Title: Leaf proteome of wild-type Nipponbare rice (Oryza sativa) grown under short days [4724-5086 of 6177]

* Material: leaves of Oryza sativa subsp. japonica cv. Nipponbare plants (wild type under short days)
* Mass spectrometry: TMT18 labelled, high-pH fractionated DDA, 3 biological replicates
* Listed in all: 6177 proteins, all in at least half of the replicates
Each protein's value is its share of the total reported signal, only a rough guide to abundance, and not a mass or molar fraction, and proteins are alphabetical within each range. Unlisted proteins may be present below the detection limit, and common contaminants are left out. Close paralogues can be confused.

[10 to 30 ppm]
* B1046G12.17-1 Os01g0198200 protein
* BIP2 Heat shock 70 kDa protein BIP2
* CYCH1-1 Cyclin-H1-1
* ERDJ3A DnaJ protein ERDJ3A
* GATA17 GATA transcription factor 17
* GH3.5 Jasmonoyl--L-amino acid synthetase GH3.5
* LOC_Os03g52340 Endoplasmic oxidoreductin 1, putative, expressed
* LOC_Os03g58300 tryptophan synthase
* LOC_Os10g18370 Os10g0330400 protein
* LOC_Os11g24510 Carboxypeptidase
* LOC_Os11g32240 Cytochrome P450 51, putative, expressed
* LOC_Os11g34200 CCAAT transcription factor
* LOC_Os12g01210 Os12g0102600 protein
* LOC_Os12g42370 Expressed protein
* Os01g0141300 Os01g0141300 protein
* Os01g0183000 Os01g0183000 protein
* Os01g0757500 Calcyclin-binding protein
* Os01g0769000 Os01g0769000 protein
* Os01g0862000 Os01g0862000 protein
* Os01g0934200 Os01g0934200 protein
* Os01g0948500 Os01g0948500 protein
* Os01g0957000 Probable NAD kinase 1
* Os01g0960500 Os01g0960500 protein
* Os02g0185300 Os02g0185300 protein
* Os02g0816100 Os02g0816100 protein
* Os03g0431800 Os03g0431800 protein
* Os04g0212200 Os04g0212200 protein
* Os04g0381600 Os04g0381600 protein
* Os04g0481100 galactinol--sucrose galactosyltransferase
* Os04g0555500 Os04g0555500 protein
* Os04g0674400 Anamorsin homolog 1
* Os05g0517800 Os05g0517800 protein
* Os06g0158900 Os06g0158900 protein
* Os06g0562700 Os06g0562700 protein
* Os06g0715200 Os06g0715200 protein
* Os08g0129500 Os08g0129500 protein
* Os08g0205900 Probable gamma-aminobutyrate transaminase 3, mitochondrial
* Os08g0250700 Os08g0250700 protein
* Os08g0564800 Os08g0564800 protein
* Os09g0297000 Ferrochelatase-1, chloroplastic
* Os09g0413100 Os09g0413100 protein
* Os09g0512700 Os09g0512700 protein
* Os09g0525900 RHOMBOID-like protein
* Os11g0118300 Os11g0118300 protein
* Os11g0604900 Os11g0604900 protein
* Os12g0285100 Os12g0285100 protein
* Os12g0626100 Deoxyhypusine hydroxylase-B
* OsPTR1 Os03g0719900 protein
* P0460C04.19 Os01g0833150 protein
* rpl32 Large ribosomal subunit protein bL32c

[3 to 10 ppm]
* 4CL2 4-coumarate--CoA ligase 2
* ADF3 Actin-depolymerizing factor 3
* ARP5 Actin-related protein 5
* ARP7 Actin-related protein 7
* B1097D05.32 Os01g0582600 protein
* BASS2 Probable sodium/metabolite cotransporter BASS2, chloroplastic
* BBD1 Bifunctional nuclease 1
* CCS1 Cytochrome c biogenesis protein CCS1, chloroplastic
* CDT5 Protein CADMIUM TOLERANCE 5
* CML18 Probable calcium-binding protein CML18
* CSLE6 Cellulose synthase-like protein E6
* DRB4 Double-stranded RNA-binding protein 4
* EGY1 Probable zinc metalloprotease EGY1, chloroplastic
* FAD2 Delta-12 fatty acid desaturase
* GCD1 Protein GAMETE CELL DEFECTIVE 1, mitochondrial
* GRXC8 Glutaredoxin-C8
* GRXS7 Monothiol glutaredoxin-S7, chloroplastic
* HSP18.0 18.0 kDa class II heat shock protein
* ILL1 IAA-amino acid hydrolase ILR1-like 1
* ILL8 IAA-amino acid hydrolase ILR1-like 8
* ISU1 Iron-sulfur cluster assembly protein 1
* ITPK6 Inositol-tetrakisphosphate 1-kinase 6
* KIN17 KIN17-like protein
* LOC_Os03g02020 Expressed protein
* LOC_Os03g03810 Gamma-thionin PPT, putative, expressed
* LOC_Os03g05320 (RAP Annotation release2) Galactose-binding like domain containing protein
* LOC_Os03g07440 Os03g0170500 protein
* LOC_Os03g08360 3-ketoacyl-CoA synthase
* LOC_Os03g10750 CUE domain containing protein, expressed
* LOC_Os03g15540 HEAT repeat family protein, expressed
* LOC_Os03g15920 Expressed protein
* LOC_Os03g16000 Os03g0266700 protein
* LOC_Os03g16130 Os03g0268200 protein
* LOC_Os03g17180 ABC transporter family protein, putative, expressed
* LOC_Os03g19560 Os03g0308800 protein
* LOC_Os03g20670 Os03g0322800 protein
* LOC_Os03g24580 ER membrane protein complex subunit 4
* LOC_Os03g24830 Expressed protein
* LOC_Os03g24844 Os03g0363400 protein
* LOC_Os03g25050 10 kDa chaperonin, putative, expressed
* LOC_Os03g26490 Expressed protein
* LOC_Os03g27190 ICE-like protease p20 domain containing protein, expressed
* LOC_Os03g28310 DnaJ domain containing protein, expressed
* LOC_Os03g30130 MAP3K-like protein kinase, putative, expressed
* LOC_Os03g37640 Protein DETOXIFICATION
* LOC_Os03g44780 Elongation factor Tu family protein, putative, expressed
* LOC_Os03g45260 Membrin
* LOC_Os03g50390 Os03g0711800 protein
* LOC_Os03g51160 Calcium load-activated calcium channel
* LOC_Os03g54770 Cleavage stimulation factor 50 kDa subunit
* LOC_Os03g62020 Harpin-induced protein 1 containing protein
* LOC_Os03g63090 Actin-related protein 2/3 complex subunit 4
* LOC_Os03g63550 Expressed protein
* LOC_Os10g03830 Expressed protein
* LOC_Os10g08840 Maspardin
* LOC_Os10g09850 39 kDa EF-Hand containing protein, putative, expressed
* LOC_Os10g27340 procollagen-proline 4-dioxygenase
* LOC_Os10g30162 Hsp20/alpha crystallin family protein, expressed
* LOC_Os10g31900 Os10g0457000 protein
* LOC_Os10g35470 Os10g0497800 protein
* LOC_Os10g39620 Os10g0542200 protein
* LOC_Os10g40410 Expressed protein
* LOC_Os10g42720 Glycerol-3-phosphate acyltransferase, chloroplastic
* LOC_Os11g01170 Os11g0102600 protein
* LOC_Os11g01600 Macrophage migration inhibitory factor family protein, expressed
* LOC_Os11g05990 digalactosyldiacylglycerol synthase
* LOC_Os11g20554 RNA helicase
* LOC_Os11g25170 Os11g0438700 protein
* LOC_Os11g25454 Glycosyltransferase
* LOC_Os11g41900 1-acylglycerol-3-phosphate O-acyltransferase
* LOC_Os11g43750 Glycoside hydrolase family 28 protein, putative, expressed
* LOC_Os11g47820 Glucan endo-1,3-beta-glucosidase, putative, expressed
* LOC_Os12g08810 Os12g0190000 protein
* LOC_Os12g17830 Expressed protein
* LOC_Os12g33020 Mitochondrial import inner membrane translocase subunit Tim17/Tim22/Tim23 family protein, putative, expressed
* LOC_Os12g35290 Conserved oligomeric Golgi complex subunit 8
* LOC_Os12g37640 Metallopeptidase family M24 containing protein, expressed
* LOC_Os12g41210 Os12g0605300 protein
* ML4 Protein MEI2-like 4
* MST4 Sugar transport protein MST4
* NAAT1 Nicotianamine aminotransferase 1
* NLP3 Protein NLP3
* Os01g0108000 Os01g0108000 protein
* Os01g0110400 Os01g0110400 protein
* Os01g0117900 WAT1-related protein
* Os01g0142300 Os01g0142300 protein
* Os01g0148700 Os01g0148700 protein
* Os01g0164400 Os01g0164400 protein
* Os01g0188100 Os01g0188100 protein
* Os01g0219000 Os01g0219000 protein
* Os01g0227500 Os01g0227500 protein
* Os01g0259600 Os01g0259600 protein
* Os01g0263500 Os01g0263500 protein
* Os01g0264000 Os01g0264000 protein
* Os01g0276200 Os01g0276200 protein
* Os01g0328500 Os01g0328500 protein
* Os01g0332900 Os01g0332900 protein
* Os01g0390900 Os01g0390900 protein
* Os01g0500500 Os01g0500500 protein
* Os01g0510800 Os01g0510800 protein
* Os01g0514300 Os01g0514300 protein
* Os01g0518500 Alpha-galactosidase
* Os01g0564300 peptidylprolyl isomerase
* Os01g0593000 Os01g0593000 protein
* Os01g0616400 Zinc finger CCCH domain-containing protein 8
* Os01g0620100 Os01g0620100 protein
* Os01g0623500 Cell division cycle gene CDC48-like
* Os01g0626300 Os01g0626300 protein
* Os01g0649200 Os01g0649200 protein
* Os01g0673500 Os01g0673500 protein
* Os01g0681000 Os01g0681000 protein
* Os01g0716500 Embryonic abundant protein-like
* Os01g0742000 Os01g0742000 protein
* Os01g0744300 Os01g0744300 protein
* Os01g0777700 Inositol hexakisphosphate and diphosphoinositol-pentakisphosphate kinase
* Os01g0793200 Os01g0793200 protein
* Os01g0795200 Os01g0795200 protein
* Os01g0809900 Dehydrogenase-like protein
* Os01g0811300 Os01g0811300 protein
* Os01g0881500 Os01g0881500 protein
* Os01g0883200 Os01g0883200 protein
* Os01g0897200 Os01g0897200 protein
* Os01g0930900 Os01g0930900 protein
* Os01g0942900 Os01g0942900 protein
* Os01g0951000 Os01g0951000 protein
* Os01g0958700 Os01g0958700 protein
* Os02g0102400 Os02g0102400 protein
* Os02g0119200 4-coumarate--CoA ligase
* Os02g0150300 Os02g0150300 protein
* Os02g0152700 Os02g0152700 protein
* Os02g0162000 Os02g0162000 protein
* Os02g0204000 Os02g0204000 protein
* Os02g0205000 Os02g0205000 protein
* Os02g0208600 Os02g0208600 protein
* Os02g0250300 Os02g0250300 protein
* Os02g0254700 Os02g0254700 protein
* Os02g0294600 Os02g0294600 protein
* Os02g0312500 Os02g0312500 protein
* Os02g0481000 Os02g0481000 protein
* Os02g0495900 Os02g0495900 protein
* Os02g0565400 Os02g0565400 protein
* Os02g0567900 Os02g0567900 protein
* Os02g0631500 Os02g0631500 protein
* Os02g0632500 Os02g0632500 protein
* Os02g0637000 Putative ripening-related protein 2
* Os02g0643000 Os02g0643000 protein
* Os02g0658900 Os02g0658900 protein
* Os02g0664700 Os02g0664700 protein
* Os02g0684300 Os02g0684300 protein
* Os02g0717300 Os02g0717300 protein
* Os02g0722500 Os02g0722500 protein
* Os02g0753200 Os02g0753200 protein
* Os02g0766000 Os02g0766000 protein
* Os02g0783000 Pectinesterase
* Os02g0797700 Transmembrane 9 superfamily member
* Os02g0806700 Os02g0806700 protein
* Os02g0820600 Os02g0820600 protein
* Os02g0822800 Os02g0822800 protein
* Os02g0827600 Os02g0827600 protein
* Os02g0828500 Os02g0828500 protein
* Os02g0829400 AP-5 complex subunit beta-1
* Os02g0831800 Homoserine kinase
* Os03g0261950 Os03g0261950 protein
* Os03g0292200 Os03g0292200 protein
* Os03g0428800 Os03g0428800 protein
* Os03g0432900 Os03g0432900 protein
* Os03g0777600 Hexosyltransferase
* Os03g0854400 Os03g0854400 protein
* Os04g0106000 Os04g0106000 protein
* Os04g0380500 Os04g0380500 protein
* Os04g0435500 Os04g0435500 protein
* Os04g0438700 Zinc finger CCCH domain-containing protein 28
* Os04g0455900 Os04g0455900 protein
* Os04g0480400 Os04g0480400 protein
* Os04g0504000 Os04g0504000 protein
* Os04g0561600 Os04g0561600 protein
* Os04g0628600 Os04g0628600 protein
* Os04g0670000 Reticulon-like protein
* Os04g0671800 Zinc finger CCCH domain-containing protein 32
* Os04g0672800 Os04g0672800 protein
* Os04g0682100 Os04g0682100 protein
* Os04g0685100 Ribosome biogenesis regulatory protein
* Os05g0122900 Os05g0122900 protein
* Os05g0136900 Os05g0136900 protein
* Os05g0179950 Glycosyltransferase
* Os05g0323100 Os05g0323100 protein
* Os05g0446900 Os05g0446900 protein
* Os05g0474500 Os05g0474500 protein
* Os05g0495100 Os05g0495100 protein
* Os05g0497700 Os05g0497700 protein
* Os05g0500400 Os05g0500400 protein
* Os05g0511300 Os05g0511300 protein
* Os05g0524300 Os05g0524300 protein
* Os05g0543300 Os05g0543300 protein
* Os05g0545600 Os05g0545600 protein
* Os05g0551900 Os05g0551900 protein
* Os05g0554500 Os05g0554500 protein
* Os05g0557800 Os05g0557800 protein
* Os05g0561500 Os05g0561500 protein
* Os05g0579000 Os05g0579000 protein
* Os05g0587100 Probable protein phosphatase 2C 52
* Os06g0103700 Os06g0103700 protein
* Os06g0126000 Os06g0126000 protein
* Os06g0127500 Os06g0127500 protein
* Os06g0129900 Cytochrome P450
* Os06g0134800 Os06g0134800 protein
* Os06g0147800 Os06g0147800 protein
* Os06g0151100 Os06g0151100 protein
* Os06g0151300 Trafficking protein particle complex subunit
* Os06g0168600 Ribonucleoside-diphosphate reductase
* Os06g0215200 Os06g0215200 protein
* Os06g0223800 Os06g0223800 protein
* Os06g0294000 Os06g0294000 protein
* Os06g0549300 Os06g0549300 protein
* Os06g0578100 Os06g0578100 protein
* Os06g0643600 Os06g0643600 protein
* Os06g0665000 ALA-interacting subunit
* Os06g0665900 Thioredoxin O, mitochondrial
* Os06g0711600 Pre-mRNA-splicing factor SYF2
* Os07g0110400 Sister chromatid cohesion protein
* Os07g0187400 Os07g0187400 protein
* Os07g0204100 Os07g0204100 protein
* Os07g0243150 Os07g0243150 protein
* Os07g0274700 Os07g0274700 protein
* Os07g0295200 Os07g0295200 protein
* Os07g0422000 Os07g0422000 protein
* Os07g0472500 Os07g0472500 protein
* Os07g0479200 Mannose-P-dolichol utilization defect 1 protein homolog
* Os07g0490300 Os07g0490300 protein
* Os07g0510900 Os07g0510900 protein
* Os07g0532800 Os07g0532800 protein
* Os07g0587100 Glycosyltransferase
* Os07g0602200 Os07g0602200 protein
* Os07g0613300 Exportin-T
* Os07g0693900 Os07g0693900 protein
* Os08g0105800 Os08g0105800 protein
* Os08g0110700 Os08g0110700 protein
* Os08g0127100 Os08g0127100 protein
* Os08g0127600 Os08g0127600 protein
* Os08g0135800 Zinc finger CCCH domain-containing protein 55
* Os08g0144400 Os08g0144400 protein
* Os08g0154600 DNA topoisomerase I
* Os08g0159800 Zinc finger CCCH domain-containing protein 56
* Os08g0159900 DEAD-box ATP-dependent RNA helicase 42
* Os08g0160000 Os08g0160000 protein
* Os08g0236700 Os08g0236700 protein
* Os08g0299200 Os08g0299200 protein
* Os08g0323600 Os08g0323600 protein
* Os08g0343300 Os08g0343300 protein
* Os08g0369700 Os08g0369700 protein
* Os08g0413500 Os08g0413500 protein
* Os08g0459300 Os08g0459300 protein
* Os08g0476400 Os08g0476400 protein
* Os08g0477800 Os08g0477800 protein
* Os08g0525700 Os08g0525700 protein
* Os08g0530300 Exocyst subunit Exo70 family protein
* Os08g0532900 Os08g0532900 protein
* Os08g0547800 Os08g0547800 protein
* Os08g0556000 Os08g0556000 protein
* Os09g0296800 Chlorophyll a-b binding protein, chloroplastic
* Os09g0299200 Os09g0299200 protein
* Os09g0396300 Os09g0396300 protein
* Os09g0410125 Os09g0410125 protein
* Os09g0425900 Os09g0425900 protein
* Os09g0482680 Os09g0482680 protein
* Os09g0482900 Glycosyltransferase
* Os09g0487900 Os09g0487900 protein
* Os09g0501850 peptidylprolyl isomerase
* Os09g0508300 S-acyltransferase
* Os09g0541700 Os09g0541700 protein
* Os09g0542000 Os09g0542000 protein
* Os09g0542100 Os09g0542100 protein
* Os09g0566050 Arogenate dehydratase
* Os09g0568000 Os09g0568000 protein
* Os09g0570300 Os09g0570300 protein
* Os10g0205200 Ubiquitin-fold modifier-conjugating enzyme 1
* Os10g0442400 Glycosyltransferase
* Os10g0445500 Os10g0445500 protein
* Os10g0457500 Inosine triphosphate pyrophosphatase
* Os11g0124500 Calcium uniporter protein
* Os11g0158832 Os11g0158832 protein
* Os11g0249400 Os11g0249400 protein
* Os11g0291000 Os11g0291000 protein
* Os11g0536800 Os11g0536800 protein
* Os11g0549900 Os11g0549900 protein
* Os11g0572500 Os11g0572500 protein
* Os11g0691400 Os11g0691400 protein
* Os12g0459100 Os12g0459100 protein
* Os12g0528300 Os12g0528300 protein
* Os12g0529900 Os12g0529900 protein
* OSJNBa0042L16.6 OSJNBa0042L16.6 protein
* P0031E09.39-1 RNA helicase
* P0515G01.44-2 Os01g0217000 protein
* P0692C11.22-1 MAPK activating protein-like
* P0698A10.12-2 Os01g0874800 protein
* PARP1 Poly [ADP-ribose] polymerase 1
* PES Pescadillo homolog
* PHI-1 Protein PHOSPHATE-INDUCED 1 homolog
* psbF Cytochrome b559 subunit beta
* RAC5 Rac-like GTP-binding protein 5
* RFC3 Replication factor C subunit 3
* RGG2 Guanine nucleotide-binding protein subunit gamma 2
* ROC5 Homeobox-leucine zipper protein ROC5
* ROC6 Homeobox-leucine zipper protein ROC6
* RPA2B Replication protein A 32 kDa subunit B
* SIT2 L-type lectin-domain containing receptor kinase SIT2
* SKP1 SKP1-like protein 1
* SODCP Superoxide dismutase [Cu-Zn], chloroplastic
* SWEET1A Bidirectional sugar transporter SWEET1a
* TPK3 Thiamine pyrophosphokinase 3
* TRAB1 bZIP transcription factor TRAB1
* UBP26 Ubiquitin carboxyl-terminal hydrolase 26
* XOAT4 Xylan O-acetyltransferase 4